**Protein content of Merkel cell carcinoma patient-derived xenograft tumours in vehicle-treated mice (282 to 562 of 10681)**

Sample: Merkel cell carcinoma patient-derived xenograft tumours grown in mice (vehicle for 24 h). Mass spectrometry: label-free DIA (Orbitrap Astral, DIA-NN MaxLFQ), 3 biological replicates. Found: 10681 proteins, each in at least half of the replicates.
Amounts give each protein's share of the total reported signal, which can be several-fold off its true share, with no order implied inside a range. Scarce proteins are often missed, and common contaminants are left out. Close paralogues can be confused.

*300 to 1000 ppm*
- AARS1
- ACAA2
- ACAT2
- ACO2
- ACOT7
- ACTL6A
- ACTR2
- AHNAK
- AKR1B1
- ALDH7A1
- ALYREF
- ANP32A
- ANP32B
- ANXA6
- APEX1
- ARF3/ARF1
- ARHGAP1
- ARPC3
- ATAD3A
- ATP1B1
- ATP2A2
- ATP5F1E
- ATP5PB
- ATP5PD
- ATP5PO
- ATP6V1A
- ATP6V1B2
- BAZ1A
- BCAP31
- BCLAF1
- BSG
- BTF3L4
- BUB3
- CAND1
- CANX
- CARHSP1
- CBX5
- CCT2
- CCT3
- CCT5
- CCT6A
- CCT7
- CD44
- CDC42
- CKAP4
- CLIC4
- COL12A1
- COPS4
- COTL1
- CRABP1
- CRIP2
- CSRP1
- CYB5R3
- CYC1
- CYCS
- DARS1
- DAZAP1
- DBI
- DCAKD
- DCXR
- DDB1
- DDX1
- DDX19A
- DDX39B
- DDX6
- DEK
- DHX15
- DLAT
- DPYSL5
- DSTN
- DYNLL2
- ECH1
- EDF1
- EFTUD2
- EIF2S3
- EIF3E
- EIF4A3
- EIF4B
- EIF4H
- EIF5
- EIF6
- ELAVL2
- ERP29
- ESD
- ETFA
- ETFB
- EWSR1
- FABP4
- FABP5
- FAM162A
- FASN
- FAU
- FBL
- FKBP1A
- FKBP3
- FLNA
- FMC1
- FSCN1
- FTH1
- FUCA1
- G3BP1
- GANAB
- GCN1
- GGH
- GLO1
- GMPS
- GNB1
- HCFC1
- HDGF
- HMGB3
- HP1BP3
- HPX
- HSPA1L
- HSPA4
- HSPB1
- HSPG2
- HYOU1
- IFI30
- JPT2
- KGD4
- LANCL1
- LMNA
- LMNB2
- LRPPRC
- LRRC59
- LSM4
- MACROH2A2
- MAP4
- MAPRE1
- MCM4
- MCM5
- MCM7
- MSH2
- MSI2
- MT-CO2
- MYH9
- MYL6B
- NAP1L4
- NAPA
- NARS1
- NASP
- NAXE
- NDUFA4
- NDUFAB1
- NDUFB11
- NDUFC2
- NDUFS1
- NDUFS3
- NDUFS5
- NDUFS7
- NEFM
- NIPSNAP1
- NOP10
- NOP56
- NUCKS1
- NUDT21
- NXF1
- OCIAD1
- OGDH
- PABPC1
- PAFAH1B3
- PAICS
- PAK2
- PCP4
- PDHA1
- PDHB
- PDIA6
- PGAM5
- PML
- PPIB
- PPM1G
- PPP1CA
- PPP2R1A
- PRKCSH
- PRPF6
- PRPF8
- PRPH
- PRPS2
- PSMA1
- PSMA4
- PSMA6
- PSMA7
- PSMB2
- PSMB5
- PSME2
- PSMG1
- PSPC1
- PTGES3
- PTMS
- PUF60
- RAB14
- RAB1B
- RAC1
- RAD23B
- RALY
- RAP1B
- RBBP7
- RBM14
- RBM8A
- RCN1
- RNPS1
- RPL12
- RPL17
- RPL18A
- RPL27
- RPL28
- RPL31
- RPL36A
- RPL5
- RPLP0
- RPN1
- RPS13
- RPS14
- RPS17
- RPS20
- RPS9
- RUVBL1
- RUVBL2
- SAP18
- SARNP
- SDHA
- SEC23B
- SEC61A1
- SEPTIN7
- SERBP1
- SF3A1
- SFN
- SFXN1
- SHMT2
- SKP1
- SLC25A4
- SNRPA
- SNRPB
- SNRPB2
- SNRPD1
- SNRPD2
- SNRPD3
- SRSF5
- SRSF9
- SSRP1
- ST13
- ST13P4
- STIP1
- SUB1
- SUCLG1
- SUPT16H
- SYNCRIP
- TARDBP
- TCP1
- TF
- TMA7
- TMPO
- TOMM20
- TPM1
- TPRN
- TRA2B
- TSN
- TUBB6
- TUBGCP2
- TUFM
- TXNDC5
- U2AF1
- UBA2
- UBE2D3
- UBE2I
- UBE2L3
- UBE2M
- UQCRC1
- UQCRC2
- UQCRFS1
- UQCRQ
- USP7
- VAPA
- VAPB
- VCP
- VDAC2
- WDR1
- WDR82
- YWHAH
- ZNF207
- ZNF324